Title: Decorin (DCN), Equus caballus

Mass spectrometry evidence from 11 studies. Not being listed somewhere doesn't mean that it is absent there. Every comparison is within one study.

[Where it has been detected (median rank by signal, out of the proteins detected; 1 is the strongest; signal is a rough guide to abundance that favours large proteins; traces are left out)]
superficial digital flexor tendon [no. 1 of 4600 (1 study)]
deep digital flexor tendon [no. 1 of 3900 (1 study)]
common digital extensor tendon [no. 1 of 3800 (1 study)]
articular cartilage [no. 2 of 3000 (1 study)]
dental pulp [no. 36 of 880 (1 study)]
endometrium [no. 88 of 2000 (1 study)]
synovial fluid [no. 42 of 420 (2 studies, 28 to 55)]
right ventricle [no. 160 of 4600 (1 study)]
right atrium [no. 230 of 3900 (2 studies, 160 to 300)]
left atrium [no. 250 of 3100 (3 studies, 130 to 340)]
left ventricle [no. 500 of 3600 (2 studies, 300 to 700)]
myofibroblasts [no. 1200 of 3200 (1 study)]

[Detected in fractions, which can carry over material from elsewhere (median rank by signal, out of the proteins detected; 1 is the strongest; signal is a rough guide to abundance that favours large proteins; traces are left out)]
endometrial mesenchymal stem cells, culture medium [no. 6 of 230 (1 study)]
superficial digital flexor tendon, fascicles [no. 9 of 230 (1 study)]
co-culture, culture medium [no. 27 of 600 (1 study)]
superficial digital flexor tendon, interfascicular matrix [no. 23 of 370 (1 study)]
synovial fluid, depleted of abundant proteins [no. 29 of 280 (1 study)]
myofibroblasts, culture medium [no. 43 of 610 (1 study)]

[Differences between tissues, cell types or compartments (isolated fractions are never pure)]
Equus caballus | deep digital flexor tendon vs common digital extensor tendon | 2.6x lower (n=19)
Equus caballus | superficial digital flexor tendon vs common digital extensor tendon | 2x lower (n=19)